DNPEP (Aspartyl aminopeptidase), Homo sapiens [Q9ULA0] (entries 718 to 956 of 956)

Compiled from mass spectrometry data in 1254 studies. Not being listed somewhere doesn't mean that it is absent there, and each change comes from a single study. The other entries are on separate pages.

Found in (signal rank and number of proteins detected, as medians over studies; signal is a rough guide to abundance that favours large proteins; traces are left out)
OKF6/TERT1 cells — no. 2700 of 4100 (1 study)
induced neurons — no. 3700 of 7600 (3 studies, 2700 to 4900)
OV231 cells — no. 3600 of 7200 (1 study)
KBM-7 cells — no. 3700 of 7500 (1 study)
Huh7 cells (Homo sapiens with MERS coronavirus) — no. 3700 of 6900 (1 study)
astrocytes (Homo sapiens with Severe acute respiratory syndrome coronavirus 2) — no. 3300 of 5600 (1 study)
Flp-In 293 cells — no. 3900 of 7700 (1 study)
iPSC-derived neurons — no. 3900 of 7500 (4 studies, 1900 to 4500)
iPSC-derived dopaminergic neurons — no. 4300 of 8800 (1 study)
bone marrow mesenchymal stem cells — no. 3400 of 5500 (2 studies, 2300 to 4500)
iPSC-derived endothelial cells — no. 3800 of 6700 (1 study)
Merkel cell carcinoma xenograft tumor (Homo sapiens with Mus musculus) — no. 4800 of 11000 (1 study)
KCNR cells — no. 4300 of 8700 (1 study)
stem cell-derived islets — no. 3200 of 4700 (1 study)
tumor pericytes — no. 3500 of 5600 (1 study)
astrocytes (Homo sapiens with Human immunodeficiency virus 1 with Severe acute respiratory syndrome coronavirus 2) — no. 3500 of 5600 (1 study)
urothelial cells (Homo sapiens with BK polyomavirus) — no. 4100 of 7500 (1 study)
urothelial cells — no. 4200 of 7500 (1 study)
TIG-3 cells — no. 4000 of 6700 (1 study)
osteoblasts — no. 4100 of 7100 (1 study)
PEO1 cells — no. 3900 of 6300 (1 study)
giant cell tumor of bone cells — no. 4100 of 7000 (1 study)
osteosarcoma cells — no. 4200 of 7100 (1 study)
fibroblasts (Homo sapiens with Human betaherpesvirus 5) — no. 4200 of 6900 (1 study)
SK-N-BE(2) cells (Homo sapiens with Human alphaherpesvirus 3) — no. 3800 of 5600 (1 study)
lymphoma cell lines — no. 4900 of 9100 (1 study)
Mast97 cells — no. 4800 of 8700 (1 study)
prefrontal cortex — no. 4800 of 8500 (1 study)
N/TERT-1 keratinocytes — no. 4300 of 6900 (1 study)
renal proximal tubular epithelial cells (Homo sapiens with BK polyomavirus) — no. 4500 of 7500 (1 study)
HaCaT cells (Homo sapiens with Human alphaherpesvirus 1) — no. 4000 of 5800 (1 study)
MAST109 cells — no. 5000 of 8700 (1 study)
renal proximal tubular epithelial cells — no. 4700 of 7500 (1 study)
iPSC-derived neural cells — no. 5000 of 8300 (1 study)
THP-1 macrophages (Homo sapiens with Vaccinia virus) — no. 4900 of 7200 (1 study)

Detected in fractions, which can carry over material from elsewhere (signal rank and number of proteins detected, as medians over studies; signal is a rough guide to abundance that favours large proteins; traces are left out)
angular gyrus, sarkosyl-insoluble fraction — no. 170 of 7500 (1 study)
DiFi cells, extracellular nanoparticles — no. 110 of 1300 (1 study)
retina, RIPA buffer extract — no. 240 of 4600 (1 study)
cingulate gyrus, sarkosyl-insoluble fraction — no. 130 of 1100 (1 study)
SW480 cells, culture medium — no. 270 of 5100 (1 study)
retina, lysis buffer extract — no. 280 of 4400 (1 study)
LNCaP cells, extracellular vesicles — no. 310 of 3800 (1 study)
LS1034 cells, culture medium — no. 460 of 5700 (1 study)
Brodmann area 39 cortex, sarkosyl-insoluble fraction — no. 210 of 1200 (1 study)
MCF-7 cells, culture medium — no. 160 of 580 (1 study)
MCF-7 cells, extracellular vesicles — no. 280 of 2000 (1 study)
mesenchymal stromal cells, extracellular vesicles — no. 310 of 2200 (1 study)
glioblastoma cells, culture medium — no. 390 of 2300 (2 studies, 370 to 420)
breast fibroblasts, extracellular vesicles — no. 280 of 1100 (1 study)
hippocampus, RIPA buffer extract — no. 590 of 4200 (1 study)
lung cancer cell lines, culture medium — no. 600 of 4100 (1 study)
colorectal cancer cell lines, culture medium — no. 620 of 4100 (1 study)
pancreatic cancer cell lines, culture medium — no. 650 of 4100 (1 study)
adipocytes, culture medium — no. 430 of 1600 (1 study)
MHCCLM3 cells, extracellular vesicles — no. 430 of 1500 (1 study)
cancer-associated fibroblasts, culture medium — no. 720 of 4100 (1 study)
Caco-2 cells, culture medium — no. 530 of 2200 (1 study)
cerebral cortex, microvessels — no. 900 of 6100 (1 study)
Jurkat cells, extracellular vesicles — no. 760 of 3600 (1 study)
seminal plasma, extracellular vesicles — no. 600 of 2200 (1 study)
MDA-MB-468 cells, culture medium — no. 630 of 2400 (1 study)
pancreatic ductal adenocarcinoma cells, secretome — no. 730 of 3100 (1 study)
HNSCC cell lines, culture medium — no. 740 of 3000 (1 study)
RKO cells, culture medium — no. 650 of 2200 (1 study)
U2OS cells, mitochondria-enriched membranes — no. 880 of 3900 (1 study)
engineered vascular tissue, ECM-enriched extract (guanidine) — no. 1300 of 7800 (1 study)
HCT116 cells, cytoplasm — no. 760 of 2700 (1 study)
fibroblasts, cytosol (Homo sapiens with Murine respirovirus) — no. 1200 of 5900 (1 study)
liver, microsomes — no. 980 of 3800 (1 study)
fibroblasts, cytosol — no. 1300 of 6100 (1 study)
BLaER1 cells, chromatin — no. 1200 of 4800 (1 study)
hippocampus, lysis buffer extract — no. 1100 of 4300 (1 study)
PC-3 cells, extracellular vesicles — no. 1000 of 3600 (1 study)
colorectal cancer organoids, culture medium — no. 1100 of 3700 (1 study)
engineered vascular tissue, soluble extract — no. 1600 of 8100 (1 study)
cerebral cortex, synaptoneurosomes — no. 1400 of 5400 (1 study)
A549 cells, late endosomes (Homo sapiens with Influenza A virus) — no. 1700 of 7200 (1 study)
foreskin fibroblasts, cytoplasm — no. 1600 of 5900 (1 study)
A549 cells, early endosomes (Homo sapiens with Influenza A virus) — no. 1900 of 7400 (1 study)
IMR-90 cells, soluble fraction — no. 2000 of 7100 (1 study)

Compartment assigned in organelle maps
cytosol — U2OS cells, HEK293 cells, A549 cells
mitochondrion (UniProt gives cytoplasm) — MRC-5 cells, fibroblasts
cytosol, including cytoskeleton — HCC827 cells, NCI-H322 cells

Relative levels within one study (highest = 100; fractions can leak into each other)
LCC2 cells 100, MCF7 cells 95, SK-BR-3 cells 63, HCC1569 cells 56, down to BT-549 cells 40
MCF7 cells 100, MDA-MB-157 cells 75, BT-20 cells 68, HCC38 cells 63, down to CAL-51 cells 47
MDA-MB-453 cells 100, SUM185PE cells 84, HCC2157 cells 78, MDA-MB-468 cells 75, down to BT-549 cells 40
hepatocytes 100, Kupffer cells 36, liver sinusoidal endothelial cells 22, hepatic stellate cells 19
foreskin fibroblasts 100, induced pluripotent stem cells 57, embryoid bodies 43
HT-29 cells 100, RKO cells 55, induced pluripotent stem cells 35
RS4;11 cells 100, KG-1a cells 79, KG-1 cells 77, HEL92.1.7 cells 75, down to Kasumi-1 cells 36
SK-MEL-3 cells 100, G-361 cells 83, RPMI-7951 cells 80, SH-4 cells 71, down to A375 cells 40
CAL-33 cells 100, SK-N-AS cells 73, Jurkat cells 60, HEK293T cells 26
U2OS cells 100, RPE1 cells 77, HCT116 cells 75, HEK293T cells 35
SNU-387 cells 100, HepG2 cells 63, HuH-1 cells 47, HLF cells 35, down to Hep3B cells 16
MCF7 cells 100, Jurkat cells 33, A431 cells 30, NCI-H2030 cells 30, down to LPS141 cells 7
Panc 10.05 cells 100, AsPC-1 cells 80, PANC-1 cells 73, HPAC cells 55, down to MIA PaCa-2 cells 44
HepG2 cells 100, MCF7 cells 67, RKO cells 66, GAMG cells 57, down to A549 cells 7
SNU-387 cells 100, HepG2 cells 64, HuH-1 cells 48, HLF cells 36, down to Hep3B cells 16
NCI-H1975 cells culture medium 100, NCI-H23 cells culture medium 97, NCI-H1437 cells culture medium 47
PANC-1 cells 100, PANC-1 and stellate cell co-culture 76
KURAMOCHI cells 100, NIH:OVCAR-3 cells 81, CaOV3 cells 71, OVSAHO cells 71, down to ES-2 cells 46
red blood cells 100, reticulocytes 49, bone marrow reticulocytes 33
fractions of neural stem cells: cytosol 100, whole 78, nucleus 19
fractions of MDA-MB-231 cells: motile vesicles 100, large extracellular vesicles 80, blebbisomes 74, small extracellular vesicles 30

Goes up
PeS-9 (4 µM, 48 h) vs DMSO vehicle, in human 22Rv1 prostate cancer cells: quantified only in PeS-9 48 h (n=3)
auranofin vs untreated control, in human A375 melanoma cells: 1.6-fold (n=3)
IFN-beta deltaS13 10x vs mock, in human A549 lung epithelial cells carrying an ISG15-promoter Renilla reporter (AIR cells): 1.9-fold (n=3)
COVID-19 patients vs healthy controls, in high-abundance-protein-depleted serum from adult humans: 1.5-fold (n=7)
interferon gamma vs untreated, in cultured human brain endothelial cells: 1.5-fold (n=3)
SARS-CoV-2 infection (24 h) vs mock, in human Calu-3 cells: 1.3-fold (n=3)
day 120 vs day 0 of differentiation, in human cerebral organoids derived from stem cells: 1.5-fold (n=4)
interferon gamma (600 ng/ml, 48 h) vs DMSO vehicle control, in colorectal cancer patient-derived organoid cells expanded in culture: 1.5-fold (n=3)
30 days of differentiation vs undifferentiated stem cells, in human neocortex-derived neuroepithelial stem cell cultures: 1.7-fold (n=3)
60 days of differentiation vs undifferentiated stem cells, in human neocortex-derived neuroepithelial stem cell cultures: 1.8-fold (n=3)
90 days of differentiation vs undifferentiated stem cells, in human neocortex-derived neuroepithelial stem cell cultures: 2.1-fold (n=3)
120 days of differentiation vs undifferentiated stem cells, in human neocortex-derived neuroepithelial stem cell cultures: 2.2-fold (n=2)
3D bioreactor vs 2D plate culture, exomeres, in conditioned medium of human DiFi colorectal cancer cells: 2.8-fold (n=3)
USP18 knockout vs wild type, both treated with IFN, in human HAP1 cells: 2-fold (n=3)
IFNα2a vs untreated, in USP18 knockout, in human HAP1 cells: 2.8-fold (n=3)
IFNγ vs untreated, in human HAP1 wild-type cells: 1.7-fold (n=3)
ATP5MG-tFT expression vs no fusion protein, in human HEK293 Flp-In T-REx cells: 2-fold (n=4)
ATP5MG-tFT vs ILE-Deg-tFT expression, in human HEK293 Flp-In T-REx cells: 3.8-fold (n=4)
MG132 vs DMSO in cysteine-free medium, in human HEK293T cells: 1.9-fold (n=4)
day 12 of HC3X differentiation vs day 0 undifferentiated, in human induced pluripotent stem cells undergoing hepatogenic differentiation: 2-fold (n=4)
day 20 of HC3X differentiation vs day 0 undifferentiated, in human induced pluripotent stem cells undergoing hepatogenic differentiation: 1.8-fold (n=4)
venetoclax-azacitidine resistant subline vs parental, in human HL-60 acute myeloid leukemia cells: 1.9-fold (n=4)
Zika virus infection vs mock, in empty-vector control cells, in human Huh7.5 hepatoma cells transduced with lentivirus: 1.5-fold (n=4)
dengue virus 2 infection vs mock, in empty-vector control cells, in human Huh7.5 hepatoma cells transduced with lentivirus: 1.6-fold (n=5)
Inflachromene (5 days) vs untreated, in proliferative early-passage human IMR90 lung fibroblasts: 1.7-fold (n=3)
serum starvation (0.01% FBS, 1 day) vs complete medium, in proliferative early-passage human IMR90 lung fibroblasts: 1.6-fold (n=3)
induced hepatocytes vs iPSCs, both control, in induced hepatocytes differentiated from human iPSCs in culture vs human induced pluripotent stem cells: 1.9-fold (n=5)
TNFα and IL-1β stimulation (14 days) vs unstimulated, in small extracellular vesicles from the supernatant of human iPSC-derived astrocytes: 2.2-fold (n=5)
day 60 vs day 5 of maturation, cTnC D65A mutant, in human iPSC-derived cardiomyocytes: 3.7-fold (n=3)
IFNγ plus LPS (48 h) vs untreated, in macrophages differentiated from human induced pluripotent stem cells: 1.8-fold (n=3)
IFNγ plus LPS vs IL-4 (48 h), in macrophages differentiated from human induced pluripotent stem cells: 1.6-fold (n=3)
apical-out suspension culture vs Matrigel culture, both in differentiation medium for 6 days, in human jejunal enteroids derived from adult stem cells: 1.9-fold (n=4)
CTL019 CAR-T cells (3 days) vs no CAR-T cells, non-targeting control, in human JeKo-1 mantle cell lymphoma cells with CRISPR activation: 1.8-fold (n=3)
differentiation day 4 (96 h) vs proliferating myoblasts (day -1), in immortalized human KM155C25 skeletal muscle satellite cells: 1.4-fold (n=3)
10 nM R1881 vs ethanol vehicle, in human LNCaP cells grown in charcoal-stripped serum medium: 1.7-fold (n=3)
radioresistant vs parental (radiosensitive), in human MDA-MB-231 triple-negative breast cancer cells: 2.2-fold (n=3)
doxycycline-induced EWSR1-FLI1 knockdown vs untreated, in human MHH-ES-1 Ewing sarcoma cells with doxycycline-inducible EWSR1-FLI1 shRNA: 2-fold (n=3)
PMA (96 h) vs untreated, in human MO3.13 oligodendroglial cell line: 1.5-fold (n=3)
100 nM crenolanib vs DMSO control, in extracellular vesicles secreted by human MOLM-14 acute myeloid leukemia cells: 1.3-fold (n=3)
10 nM crenolanib plus 50 nM HPI-1 vs DMSO control, in extracellular vesicles secreted by human MOLM-14 acute myeloid leukemia cells: 1.4-fold (n=3)
IFN-γ (24 h) vs no IFN-γ, both with PTP4A1 siRNA, in human NCI-H1944 lung adenocarcinoma cells: 1.4-fold (n=3)
IFN-γ (48 h) vs no IFN-γ, both with PTP4A1 siRNA, in human NCI-H1944 lung adenocarcinoma cells: 1.6-fold (n=3)
day 120 vs day 40 in hSYN1::dTomato+ neurons, in hSYN1::dTomato-positive cells FACS-sorted from telencephalic organoids grown from human H9 dual reporter stem cells: 1.3-fold (n=3)
RMC-7977 (168 h) vs DMSO, in human PANC-1 pancreatic cancer cells: 2.7-fold (n=3)
day 59 duct-like organoids vs day 13 pancreatic progenitors, in pancreatic cells differentiated in vitro from human embryonic stem cell line HUES8: 1.6-fold (n=3)
doxycycline-induced EWSR1-FLI1 knockdown vs untreated, in human RD-ES Ewing sarcoma cells with doxycycline-inducible EWSR1-FLI1 shRNA: 1.5-fold (n=3)
day 18 vs day 0 of neuronal induction, 2D culture, in human ReNcell neural stem cells differentiated into neurons: 1.6-fold (n=2)
differentiation for 10 days vs undifferentiated, wild type, in human SH-SY5Y neuroblastoma cells: 1.9-fold (n=3)
IFNγ priming vs no priming, both infected with EPEC-0 for 2 h, in human SNU-C5 colorectal cancer cells: 1.4-fold (n=2)
IFNγ priming vs no priming, both infected with EPEC-1 for 2 h, in human SNU-C5 colorectal cancer cells: 1.3-fold (n=2)
chronic vs acute stimulation at day 8, in in vitro stimulated primary human T cells: 1.5-fold (n=3)
semantic dementia vs non-demented controls, in laser-microdissected grey matter of temporal cortex from human post-mortem brain: 1.8-fold (n=22)
H2O2 (5 min) vs untreated, in chromatin fraction of human U2OS cells: 2.3-fold (n=4)
H2O2 (20 min) vs untreated, in chromatin fraction of human U2OS cells: 2.1-fold (n=4)
H2O2 (60 min) vs untreated, in chromatin fraction of human U2OS cells: 1.6-fold (n=4)
IFN-γ (24 h) vs untreated control at 24 h, in human U-2 OS osteosarcoma cells: 2.4-fold (n=3)
stage T1 grade 2-3 vs stage Ta grade 1 tumours, in urothelial bladder cancer tissue from patients: 6.4-fold (n=6)
stage T2-T3 grade 3 vs stage Ta grade 1 tumours, in urothelial bladder cancer tissue from patients: 5.9-fold (n=6)
reconditioning with whole blood vs decellularized, in tissue-engineered human veins: 1.4-fold (n=15)

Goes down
22Rv1 prostate cancer cells vs benign RWPE-1 cells, both in MEM, in human 22Rv1 prostate cancer cells vs human RWPE-1 benign prostate epithelial cells: 2.2-fold (n=3)
dBET6-resistant vs parental, in human A1847 ovarian cancer cells: 1.5-fold (n=4)
thalidomide-degrader-resistant vs parental, in human A1847 ovarian cancer cells: 2.1-fold (n=4)
adrenocortical tumour vs normal adrenal tissue, in adrenal gland tissue from children: 1.6-fold (n=32)
EBV infection (2 days) vs uninfected, in primary B cells isolated from human peripheral blood and cultured: 1.5-fold (n=3)
EBV infection (4 days) vs uninfected, in primary B cells isolated from human peripheral blood and cultured: 2.5-fold (n=3)
EBV infection (7 days) vs uninfected, in primary B cells isolated from human peripheral blood and cultured: 2.8-fold (n=3)
EBV infection (14 days) vs uninfected, in primary B cells isolated from human peripheral blood and cultured: 3-fold (n=3)
EBV infection (28 days) vs uninfected, in primary B cells isolated from human peripheral blood and cultured: 3.2-fold (n=3)
RS-35d (20 µM, 24 h) vs DMSO vehicle, in human BxPC-3 pancreatic ductal adenocarcinoma cells: 1.7-fold (n=3)
embryoid bodies vs iPSCs, in embryoid bodies differentiated from human hi12 iPSCs vs human hi12 induced pluripotent stem cells: 1.3-fold (n=3)
Barrett's esophagus vs normal esophagus, in esophageal biopsies from humans: 6.3-fold (n=5)
chronic heat stress 39 °C for 4 days vs 37 °C, wild type, in human HEK293T cells: 1.6-fold (n=3)
14 days on 2D polystyrene vs day 0, in CD34-positive hematopoietic stem cells from mobilized peripheral blood of healthy donors, expanded in vitro: 1.6-fold (n=4)
PNPLA3-I148M vs wild-type PNPLA3, in human Hep3B hepatoma cells with endogenous PNPLA3 (HiBiT-tagged): 1.3-fold (n=8)
HNF4A DNA-binding domain deletion vs wild type, at day 16, in immature hepatocytes (day 16 of differentiation) derived from human embryonic stem cells: 2.2-fold (n=4)
day 1 vs day 0 of neuronal differentiation, in H9 human embryonic stem cells differentiating into induced neurons by NGN2 induction: 1.3-fold (n=2)
day 2 vs day 0 of neuronal differentiation, in H9 human embryonic stem cells differentiating into induced neurons by NGN2 induction: 1.4-fold (n=2)
day 4 vs day 0 of neuronal differentiation, in H9 human embryonic stem cells differentiating into induced neurons by NGN2 induction: 1.5-fold (n=2)
day 6 vs day 0 of neuronal differentiation, in H9 human embryonic stem cells differentiating into induced neurons by NGN2 induction: 1.6-fold (n=2); this study has 3 more such comparisons
day 7 of neuronal induction vs undifferentiated iPSCs, in human iPSC-derived cells carrying doxycycline-inducible NGN2, cultured feeder-free: 1.6-fold (n=3)
day 14 of neuronal induction vs undifferentiated iPSCs, in human iPSC-derived cells carrying doxycycline-inducible NGN2, cultured feeder-free: 2.1-fold (n=3)
day 7 of neuronal differentiation vs undifferentiated iPSCs, in human KOLF2.1J iPSCs differentiated into neurons in culture: 2-fold (n=5)
day 10 of neuronal differentiation vs undifferentiated iPSCs, in human KOLF2.1J iPSCs differentiated into neurons in culture: 2.1-fold (n=5)
day 14 of neuronal differentiation vs undifferentiated iPSCs, in human KOLF2.1J iPSCs differentiated into neurons in culture: 2.5-fold (n=5)
day 21 of neuronal differentiation vs undifferentiated iPSCs, in human KOLF2.1J iPSCs differentiated into neurons in culture: 2.4-fold (n=5)
day 28 of neuronal differentiation vs undifferentiated iPSCs, in human KOLF2.1J iPSCs differentiated into neurons in culture: 1.9-fold (n=5)
day 4 of differentiation vs day 0 iPSCs, in human Ff-I01 iPSCs differentiated into hepatocyte-like cells in 2D culture: 1.5-fold (n=2)
day 7 of differentiation vs day 0 iPSCs, in human Ff-I01 iPSCs differentiated into hepatocyte-like cells in 2D culture: 2.2-fold (n=3)
day 9 of differentiation vs day 0 iPSCs, in human Ff-I01 iPSCs differentiated into hepatocyte-like cells in 2D culture: 1.7-fold (n=3)
day 11 of differentiation vs day 0 iPSCs, in human Ff-I01 iPSCs differentiated into hepatocyte-like cells in 2D culture: 1.4-fold (n=3)
chronic BRAF-inhibitor resistant vs parental, both DMSO-treated, in human K029A melanoma cells: 1.9-fold (n=3)
hepatocellular carcinoma tumor vs adjacent non-tumor tissue, in liver tissue from patients with hepatocellular carcinoma: 1.8-fold (n=124)
lymphocyte-rich hepatocellular carcinoma vs adjacent normal tissue, in formalin-fixed paraffin-embedded liver tissue from patients with hepatocellular carcinoma: 1.7-fold (n=13)
LNCaP prostate cancer cells vs benign RWPE-1 cells, both in MEM, in human LNCaP prostate cancer cells vs human RWPE-1 benign prostate epithelial cells: 1.9-fold (n=3)
lung tumor vs normal tumor-adjacent tissue, in lung tissue of non-small cell lung cancer patients: 1.7-fold (n=25)
classical Hodgkin lymphoma cells vs small lymphocytic lymphoma cells, in laser-microdissected cells from FFPE lymph node tissue of a patient with composite lymphoma: 2-fold (n=4, technical repeats)
MDA-MB-231 triple-negative breast cancer cells vs non-tumorigenic MCF-10A cells, in human MDA-MB-231 breast cancer cells vs human MCF-10A breast epithelial cells: 1.6-fold (n=9)
CAF-induced MDSC vs immature dendritic cells, in monocyte-derived myeloid cells from healthy human blood donors: 1.8-fold (n=3)
4 days vs 0 min of differentiation, in human pluripotent stem cells differentiating into cerebral organoids: 1.3-fold (n=4)
FGF3 for 72 h vs untreated, wild type, in human T47D breast cancer cells: 1.9-fold (n=3)
fibroid vs myometrium, in uterine fibroid tissue from women undergoing surgery vs uterine myometrium tissue from women undergoing surgery for uterine fibroids: 1.4-fold (n=39)

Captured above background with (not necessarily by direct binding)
APEX2-ULK1 vs APEX2 alone, both with non-targeting siRNA, in APEX2 proximity-labelling streptavidin pull-downs from human HEK293 Flp-In T-REx cells: 3.8-fold (n=3)
alkyne probe ABP865 pull-down vs DMSO, in streptavidin pull-downs of probe-labelled HEK293 cell lysate: quantified only in Probe ABP865 (n=3)
PRICKLE2 miniTurboID vs miniTurboID alone, in streptavidin pull-downs of biotinylated proteins from human HEK293 T-REx cells expressing miniTurboID-V5: 5.7-fold (n=5)
DDR1 pY484 phosphopeptide pull-down vs blocked beads, in pull-downs from a mixed lysate of human Jurkat, MCF-7, MV4-11 and SK-N-BE2 cells: 4.6-fold (n=14, technical repeats)
surface biotinylation pull-down vs non-biotinylated control, in KMT2A-rearranged B-cell precursor acute lymphoblastic leukemia patient-derived xenograft cells isolated from spleens of NSG mice: quantified only in Biotinylated (n=11)
APEX2-ULK1 wild type vs APEX2 alone, both tethered to mitochondria, in APEX2 proximity-labelling streptavidin pull-downs from human U2OS Flp-In T-REx cells expressing mitochondria-anchored FRB-FIS1: 3.9-fold (n=3)
surface-biotinylated capture vs control capture, normoxia, in streptavidin pull-downs from human U87MG glioma cells: quantified only in Surface normoxia (n=3)
surface-biotinylated capture vs control capture, hypoxia, in streptavidin pull-downs from human U87MG glioma cells: quantified only in Surface hypoxia (n=3)

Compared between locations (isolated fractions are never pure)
embryonal carcinoma cells vs foreskin fibroblasts, in Homo sapiens: 1.8-fold lower (n=3)
primary adipocytes vs stromal vascular fraction, in Homo sapiens: 1.9-fold lower (n=7)
nucleus vs cytosol, resting cells, in Homo sapiens CD4+ T cells: 2.1-fold lower (n=3)
membrane/organelle fraction vs cytosol, resting cells, in Homo sapiens CD4+ T cells: 1.4-fold lower (n=3)
exomeres vs extracellular vesicle pellet, 2D culture, in conditioned medium of human DiFi colorectal cancer cells: 2.1-fold higher (n=3)
supermeres vs extracellular vesicle pellet, 3D culture, in conditioned medium of human DiFi colorectal cancer cells: 29-fold lower (n=3)
non-vesicular fraction vs small EVs, in conditioned medium of human DiFi colorectal cancer cells grown in a 3D hollow-fiber bioreactor: 64-fold higher (n=4)
embryonic stem cells vs foreskin fibroblasts, in Homo sapiens: 1.7-fold lower (n=3)
epithelium overlying fibroblastic foci vs IPF alveoli, in laser-capture microdissected formalin-fixed lung tissue from humans: 6.4-fold lower (n=11)
fibroblastic foci vs IPF alveoli, in laser-capture microdissected formalin-fixed lung tissue from humans: 9.9-fold lower (n=12)
fibroblasts vs iPSCs, in Homo sapiens: 1.7-fold higher (n=3)
foreskin fibroblasts vs HS980 embryonic stem cells, in Homo sapiens: 1.4-fold higher (n=3)
hepatic stellate cells vs hepatocytes, in Homo sapiens: 4.2-fold lower (n=3)
HepG2 cells vs PH5CH hepatocytes, in Homo sapiens: 2.9-fold higher (n=3)
HT-29 cells vs iPSCs, in Homo sapiens: 2.9-fold higher (n=3)
CD44-negative GLAST-negative oligodendrocyte-like cells vs CD44-positive GLAST-positive astrocyte-like cells, in sorted cells of the IDH1-mutant astrocytoma-derived line LGG275 after growth factor withdrawal: 1.5-fold lower (n=3)
liver sinusoidal endothelial cells vs hepatocytes, in Homo sapiens: 3.7-fold lower (n=3)
MCF-7 vs HEK293 cells, in Homo sapiens: 6.4-fold higher (n=3)
MoVes vs small EVs, in extracellular vesicles from human MDA-MB-231 breast cancer cells: 3.4-fold higher (n=3)
monocytes vs CD8+ T cells, in Homo sapiens: 3.2-fold lower (n=4)
nucleus vs whole cell input, in human neural stem cells: 4.2-fold lower (n=4)
nucleus vs cytosol, in human neural stem cells: 5.4-fold lower (n=4)
RKO cells vs iPSCs, in Homo sapiens: 1.6-fold higher (n=3)
white matter vs cortex in control brain, in laser-microdissected formalin-fixed post-mortem human brain tissue: 2-fold higher (n=3)

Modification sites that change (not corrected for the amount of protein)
T213 phosphorylation (Q9ULA0): 10% serum (10 min) vs untreated, in human ML-1 cells: 2.4-fold lower (n=4)
T213 phosphorylation (Q9ULA0): GLP-1 (100 nM) vs buffer with 10 mM glucose, in human pancreatic islets from an organ donor: 1.8-fold higher (n=4)